**Cytochrome b-c1 complex subunit 7 (UQCRB), Homo sapiens (entries 1 to 263 of 1053)**

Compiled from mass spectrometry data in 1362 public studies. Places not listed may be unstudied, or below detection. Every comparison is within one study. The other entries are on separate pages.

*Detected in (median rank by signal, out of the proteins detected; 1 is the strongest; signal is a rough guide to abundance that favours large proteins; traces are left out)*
* myocardium — #52 of 2800 (1 study)
* interventricular septum — #100 of 5400 (1 study)
* left ventricle myocardium — #94 of 2700 (3 studies, 39 to 580)
* thymus — #100 of 3100 (1 study)
* occipital artery — #130 of 4200 (1 study)
* left ventricle — #150 of 5000 (5 studies, 110 to 190)
* right atrial appendage — #140 of 3900 (1 study)
* neurons — #170 of 5800 (1 study)
* jejunal enterocytes — #180 of 6200 (1 study)
* double-positive cells — #180 of 5800 (1 study)
* heart left ventricle — #140 of 3100 (5 studies, 88 to 200)
* soleus muscle — #170 of 4700 (2 studies, 100 to 240)
* telencephalic organoids — #200 of 5900 (1 study)
* bile duct — #190 of 4600 (1 study)
* temporal artery — #180 of 4200 (1 study)
* left atrium — #210 of 5300 (1 study)
* SeAx cells — #170 of 3500 (1 study)
* sensorimotor cortex — #170 of 3200 (1 study)
* NCI-H660 cells — #320 of 9500 (1 study)
* NUGC-4 cells — #160 of 2300 (1 study)
* heart — #170 of 2400 (6 studies, 44 to 290)
* KCNR cells — #330 of 8700 (1 study)
* QH cells — #220 of 3500 (1 study)
* skeletal muscle fibers — #170 of 2200 (7 studies, 110 to 630)
* Mast97 cells — #350 of 8700 (1 study)
* duodenum — #140 of 1300 (2 studies, 100 to 170)
* induced hepatocytes — #290 of 5900 (1 study)
* cultured adipocytes — #290 of 6000 (1 study)
* leukemic stem/progenitor cells — #340 of 7800 (1 study)
* pericytes (Homo sapiens with Severe acute respiratory syndrome coronavirus 2) — #310 of 6500 (1 study)
* middle temporal gyrus — #230 of 3200 (1 study)
* HCC1937 cells — #260 of 4100 (1 study)
* muscle-tendon tissue — #230 of 3000 (1 study)
* MAST109 cells — #400 of 8700 (1 study)
* mobilized peripheral blood CD34+ cells — #390 of 8300 (1 study)
* KMS-34 cells — #290 of 4700 (1 study)
* right atrium — #310 of 5200 (2 studies, 220 to 410)
* pericytes (Homo sapiens with Human immunodeficiency virus 1 with Severe acute respiratory syndrome coronavirus 2) — #380 of 6500 (1 study)
* jejunal mucosa — #380 of 6400 (1 study)
* microglia — #400 of 7200 (1 study)
* type 1 skeletal muscle fibers — #210 of 1900 (1 study)
* left atrial appendage — #220 of 2200 (1 study)
* differentiated neural progenitor cells — #380 of 5900 (1 study)
* nasal epithelium ALI culture (Homo sapiens with Severe acute respiratory syndrome coronavirus 2) — #350 of 4300 (1 study)
* cerebral cortex — #390 of 5500 (5 studies, 250 to 4000)
* cardiac organoids — #390 of 5200 (2 studies, 360 to 420)
* substantia nigra — #380 of 4800 (3 studies, 170 to 510)
* nasal epithelium ALI culture — #360 of 4300 (1 study)
* cerebellar cortex — #220 of 1500 (1 study)
* skeletal muscle — #270 of 2100 (17 studies, middle half 170 to 310)
* H1299 cells — #500 of 7300 (3 studies, 440 to 740)
* iPSC-derived dopaminergic neurons — #560 of 8800 (1 study)
* motor cortex — #330 of 3000 (1 study)
* amygdala — #250 of 1700 (1 study)
* liver metastasis — #510 of 7000 (1 study)
* cardiac microtissue — #360 of 3300 (1 study)
* proximal tubular epithelial cells — #510 of 6400 (1 study)
* Merkel cell carcinoma xenograft tumor (Homo sapiens with Mus musculus) — #660 of 11000 (1 study)
* MKN45 cells — #320 of 2400 (1 study)
* astrocytes (Homo sapiens with Human immunodeficiency virus 1 with Severe acute respiratory syndrome coronavirus 2) — #480 of 5600 (1 study)
* colon goblet cells — #540 of 6800 (1 study)
* prefrontal cortex — #470 of 5000 (2 studies, 430 to 500)
* astrocytes (Homo sapiens with Severe acute respiratory syndrome coronavirus 2) — #500 of 5600 (1 study)
* AC16 cells — #540 of 6500 (2 studies, 300 to 780)
* intestine — #330 of 2400 (2 studies, 150 to 500)
* type 2 skeletal muscle fibers — #300 of 1900 (1 study)
* kidney tubulointerstitium — #570 of 6800 (1 study)
* right ventricle myocardium — #360 of 2600 (1 study)
* skin tumor — #570 of 6500 (1 study)
* liver spheroids — #430 of 3700 (2 studies, 210 to 650)
* NBL-S cells — #440 of 3900 (1 study)
* colorectal cancer organoids — #580 of 6200 (3 studies, 250 to 1600)
* 293T cells (Homo sapiens with Severe acute respiratory syndrome coronavirus 2) — #640 of 7600 (1 study)
* iPSC-derived cardiomyocytes — #500 of 4600 (8 studies, middle half 460 to 730)
* glioblastoma tumor — #420 of 3100 (1 study)
* hematopoietic stem cells — #450 of 3500 (1 study)
* peripheral blood AML blasts — #560 of 5500 (1 study)
* exocrine pancreas — #580 of 5800 (2 studies, 230 to 930)
* pancreatic ductal adenocarcinoma xenograft (Homo sapiens with Mus musculus) — #400 of 2800 (1 study)
* CuFi-5 cells — #470 of 3700 (1 study)
* dorsolateral prefrontal cortex — #410 of 2800 (1 study)
* TT cells — #700 of 8100 (1 study)
* amniotic fluid cells — #400 of 2700 (1 study)
* inner foreskin — #190 of 580 (1 study)
* mammary xenograft tumor (Homo sapiens with Mus musculus) — #720 of 8100 (1 study)
* MDA-MB-415 cells — #520 of 4000 (1 study)
* BT40 cells — #560 of 4600 (1 study)
* kidney cortex — #560 of 4600 (2 studies, 290 to 830)
* EBC-1 cells — #580 of 5000 (2 studies, 490 to 680)
* RPMI-8226 cells — #580 of 4900 (3 studies, 300 to 780)
* imBMEP-A cells — #490 of 3500 (1 study)
* OMM2.5 cells — #480 of 3400 (1 study)
* HGEK-16 gingival keratinocytes (Homo sapiens with Aggregatibacter actinomycetemcomitans) — #480 of 3300 (1 study)
* skin organoid epidermis — #700 of 7100 (1 study)
* hippocampus — #540 of 4100 (4 studies, 320 to 740)
* entorhinal cortex — #590 of 4800 (1 study)
* peripheral blood mononuclear cells — #660 of 6100 (4 studies, 420 to 1200)
* kidney — #470 of 3000 (9 studies, middle half 420 to 530)
* pericytes — #690 of 6500 (1 study)
* Purkinje cells — #500 of 3400 (1 study)
* AMO-1 cells — #540 of 3900 (2 studies, 430 to 650)
* WM239A cells — #740 of 7200 (1 study)
* outer foreskin — #220 of 600 (1 study)
* alveolar type 2 epithelial cells — #450 of 2600 (1 study)
* low-grade serous ovarian carcinoma cell lines — #660 of 5500 (1 study)
* T-ALL cells — #620 of 4800 (2 studies, 380 to 860)
* Huh7 cells (Homo sapiens with Poliovirus) — #380 of 1800 (1 study)
* A375R cells — #680 of 5600 (1 study)
* jejunal enteroids — #750 of 6700 (1 study)
* hippocampal graft (Homo sapiens with Mus musculus) — #800 of 7600 (1 study)
* prostate cancer cells — #840 of 8400 (2 studies, 560 to 1100)
* A549-hACE2 cells — #760 of 6700 (1 study)
* head and neck squamous cell carcinoma tumor — #890 of 9200 (1 study)
* HGEK-16 gingival keratinocytes (Homo sapiens with Aggregatibacter aphrophilus with Aggregatibacter actinomycetemcomitans) — #540 of 3300 (1 study)
* MFM223 and MDA-MB-231 cells — #790 of 6900 (1 study)
* valve interstitial cells — #830 of 7600 (1 study)
* rectal cancer — #600 of 4000 (1 study)
* HGEK-16 gingival keratinocytes (Homo sapiens with Aggregatibacter aphrophilus) — #550 of 3300 (1 study)
* BT-20 cells — #740 of 6000 (2 studies, 430 to 1100)
* high-grade glioma — #570 of 3500 (2 studies, 480 to 660)
* LGG275 astrocytoma cells — #700 of 5300 (1 study)
* OV231 cells — #820 of 7200 (1 study)
* HepaRG cells — #460 of 2200 (2 studies, 250 to 660)
* Huh7 cells (Homo sapiens with Dengue virus) — #420 of 1800 (1 study)
* 22Rv1 cells — #690 of 5100 (9 studies, middle half 430 to 1000)
* premotor cortex — #600 of 3700 (1 study)
* A549-hACE2 cells (Homo sapiens with Severe acute respiratory syndrome coronavirus 2) — #800 of 6700 (1 study)
* DKFZ-BT66 cells — #740 of 5700 (1 study)
* RC-K8 cells — #870 of 7800 (1 study)
* pancreatic islets — #670 of 4700 (3 studies, 550 to 1100)
* NLF cells — #590 of 3600 (1 study)
* BLM cells — #880 of 7700 (1 study)
* perirhinal cortex — #700 of 4900 (1 study)
* Huh7 cells — #840 of 7000 (12 studies, middle half 530 to 1100)
* Huh7 cells (Homo sapiens with Severe acute respiratory syndrome coronavirus 2) — #770 of 5900 (2 studies, 560 to 980)
* adrenal gland — #800 of 6300 (3 studies, 330 to 1000)
* pancreatic tumor epithelium — #570 of 3200 (1 study)
* SEM cells — #910 of 8100 (1 study)
* melanoma — #800 of 6100 (2 studies, 790 to 800)
* HMC3 cells — #920 of 8100 (2 studies, 680 to 1200)
* medulloblastoma tumor — #950 of 8300 (1 study)
* colorectal adenoma — #750 of 5200 (2 studies, 450 to 1100)
* Calu-3 cells — #900 of 7400 (2 studies, 260 to 1500)
* urinary bladder — #710 of 4600 (1 study)
* HGEK-16 gingival keratinocytes — #580 of 3100 (1 study)
* peripheral blood leukemia cells — #790 of 5600 (3 studies, 610 to 900)
* VL-17A cells — #820 of 6100 (1 study)
* SK-MEL-28 cells — #880 of 7000 (2 studies, 600 to 1200)
* MEG-01 cells — #900 of 7300 (2 studies, 690 to 1100)
* LNCaP AI cells — #870 of 6700 (1 study)
* SK-BR-3 cells — #790 of 5600 (3 studies, 390 to 1200)
* hepatocytes — #630 of 3500 (7 studies, 250 to 810)
* SU.86.86 cells — #950 of 7900 (1 study)
* iPSC-derived cardiomyocyte differentiation culture — #710 of 4400 (1 study)
* U-87 MG cells — #770 of 5200 (4 studies, 590 to 920)
* stem cell-derived cerebral organoids — #800 of 5600 (1 study)
* parietal cortex — #660 of 3700 (1 study)
* Huh7 cells (Homo sapiens with Zika virus) — #460 of 1800 (1 study)
* melanoma tumor — #560 of 2700 (1 study)
* MCF7 cells — #730 of 4600 (33 studies, middle half 570 to 930)
* colon — #720 of 4300 (8 studies, middle half 580 to 1200)
* CA1 region of hippocampus — #790 of 5300 (1 study)
* Huh7 cells (Homo sapiens with SARS coronavirus) — #880 of 6500 (1 study)
* sperm — #630 of 3300 (8 studies, middle half 320 to 840)
* SF188 cells — #570 of 2800 (1 study)
* BT12 cells — #530 of 2400 (1 study)
* SU-DIPGXIII cells — #560 of 2600 (1 study)
* ileum — #660 of 3500 (1 study)
* medulloblastoma — #980 of 7700 (2 studies, 910 to 1000)
* teratoma — #660 of 3400 (1 study)
* vertebra — #850 of 5700 (1 study)
* cholangiocytes — #970 of 7500 (1 study)
* kidney tubules — #790 of 5000 (1 study)
* gastric cancer cell lines — #980 of 7500 (1 study)
* T47D cells — #740 of 4300 (8 studies, middle half 420 to 940)
* primary hepatocytes — #800 of 4900 (3 studies, 420 to 870)
* buccal epithelial cells — #240 of 440 (1 study)
* CD4+CCR6+ T cells — #810 of 5000 (1 study)
* placental villi — #660 of 3200 (1 study)
* CD34+ bone marrow cells — #740 of 4100 (1 study)
* SaOS-2 cells — #850 of 5400 (2 studies, 480 to 1200)
* HUVEC-CS cells — #890 of 5900 (1 study)
* RH36 cells — #760 of 4300 (1 study)
* HK-2 cells — #790 of 4600 (2 studies, 750 to 840)
* red blood cells — #270 of 550 (1 study)
* AC16 cells (Homo sapiens with Severe acute respiratory syndrome coronavirus 2) — #780 of 4400 (1 study)
* prostate — #810 of 4700 (2 studies, 510 to 1100)
* Huh7 xenograft tumor (Homo sapiens with Mus musculus) — #780 of 4400 (1 study)
* transplanted colon organoids — #810 of 4700 (1 study)
* CD4+ T cells — #850 of 5200 (4 studies, 590 to 1100)
* LNCaP cells — #920 of 6000 (7 studies, 660 to 2700)
* HaCaT cells (Homo sapiens with Human alphaherpesvirus 1) — #900 of 5800 (1 study)
* esophageal epithelium — #590 of 2500 (1 study)
* PEO1 cells — #940 of 6300 (1 study)
* subcutaneous adipose tissue — #660 of 3100 (4 studies, 400 to 870)
* 451Lu cells — #750 of 4000 (1 study)
* enteroids — #950 of 6300 (1 study)
* patient-derived glioblastoma cells — #770 of 4100 (1 study)
* olfactory bulb — #630 of 2700 (1 study)
* HFE145 cells — #590 of 2400 (1 study)
* stem cell-derived islets — #830 of 4700 (1 study)
* colon mucosa — #740 of 3700 (4 studies, 380 to 940)
* HMy2.C1R cells — #1100 of 7700 (1 study)
* lung microvascular endothelial cells — #820 of 4600 (1 study)
* CD4+ CAR-T cells — #860 of 5100 (1 study)
* AML cells — #920 of 5800 (4 studies, 490 to 3000)
* bone marrow plasma cells — #850 of 4900 (2 studies, 440 to 1300)
* coronary artery — #360 of 880 (1 study)
* meningioma — #560 of 2100 (1 study)
* SW1990 cells — #1000 of 7000 (1 study)
* iPSC-derived midbrain dopaminergic neurons — #1000 of 6800 (2 studies, 720 to 1300)
* A431 cells — #960 of 6200 (4 studies, 410 to 1300)
* frontal cortex — #720 of 3500 (6 studies, 370 to 3200)
* SK-MEL-147 cells — #1100 of 8000 (1 study)
* brain — #820 of 4500 (4 studies, 400 to 1400)
* monocyte-derived mature dendritic cells (Homo sapiens with Human alphaherpesvirus 2) — #770 of 3900 (1 study)
* KURAMOCHI cells — #880 of 5100 (1 study)
* AsPC-1 cells — #780 of 4000 (3 studies, 770 to 1800)
* KM12 cells — #920 of 5500 (2 studies, 710 to 1100)
* brown adipocytes — #690 of 3100 (1 study)
* iPSC-derived microglia — #860 of 4800 (4 studies, 480 to 1400)
* prostate cancer organoids — #1100 of 7100 (1 study)
* MV4-11 cells — #1000 of 6300 (6 studies, 470 to 2000)
* monocyte-derived mature dendritic cells (Homo sapiens with Human alphaherpesvirus 1) — #780 of 3900 (1 study)
* OVCAR-3 cells — #1100 of 7300 (3 studies, 280 to 1100)
* MDA-MB-436 cells — #510 of 1600 (1 study)
* monocyte-derived mature dendritic cells — #790 of 3900 (1 study)
* Ewing sarcoma xenograft tumors (Homo sapiens with Mus musculus) — #950 of 5600 (1 study)
* mature monocyte-derived dendritic cells (Homo sapiens with human herpesvirus 1) — #780 of 3800 (1 study)
* C3A cells — #750 of 3400 (1 study)
* cerebral organoids — #910 of 5100 (8 studies, middle half 680 to 1100)
* epidermis of skin equivalent — #780 of 3700 (1 study)
* colorectal tumor — #820 of 4000 (5 studies, 690 to 1800)
* H441 cells — #1100 of 7600 (3 studies, 320 to 1200)
* CD34+ hematopoietic stem/progenitor cells — #1100 of 7000 (1 study)
* gingival epithelial cells — #440 of 1100 (1 study)
* MCF10A cells — #970 of 5600 (9 studies, middle half 600 to 1100)
* bladder cancer cell lines — #900 of 4900 (1 study)
* glioblastoma — #760 of 3400 (8 studies, middle half 640 to 1000)
* PC-3 cells — #1100 of 6900 (7 studies, 530 to 1600)
* intestinal organoid monolayers (Homo sapiens with microbial community) — #1000 of 6300 (1 study)
* OKF6/TERT1 cells — #850 of 4100 (1 study)
* hepatocyte spheroids — #740 of 3200 (3 studies, 530 to 760)
* H1944 cells — #680 of 2700 (1 study)
* Caco-2 cells (Homo sapiens with Severe acute respiratory syndrome coronavirus 2) — #940 of 5100 (4 studies, 790 to 1000)
* pelvis — #970 of 5400 (1 study)
* iPSC-derived neural cells — #1200 of 8300 (1 study)
* occipital cortex — #820 of 3800 (1 study)
* THP-1 cells (Homo sapiens with Semliki Forest virus) — #930 of 4900 (1 study)
* mature monocyte-derived dendritic cells (Homo sapiens with human herpesvirus 2) — #820 of 3800 (1 study)
* acute myeloid leukemia cells — #880 of 4300 (1 study)
* NCI-H23 cells — #990 of 5400 (2 studies, 480 to 1500)
* HepG2 cells — #1000 of 5800 (21 studies, middle half 900 to 2000)
* MOLM-13 cells — #1000 of 5800 (3 studies, 340 to 1200)
* HEK293 Flp-In cells — #1200 of 8400 (1 study)
* mature monocyte-derived dendritic cells — #830 of 3800 (1 study)
* trigeminal ganglion — #650 of 2300 (1 study)
* VCaP cells — #1100 of 6300 (2 studies, 860 to 1300)
* HT-29 cells — #1200 of 7100 (6 studies, 800 to 1500)
* neural retina — #390 of 810 (1 study)
* iPSC-derived macrophages — #990 of 5300 (3 studies, 780 to 1200)
* SK-N-SH cells (Homo sapiens with Severe acute respiratory syndrome coronavirus 2) — #930 of 4600 (1 study)
* SK-N-BE(2)-C cells — #940 of 4700 (1 study)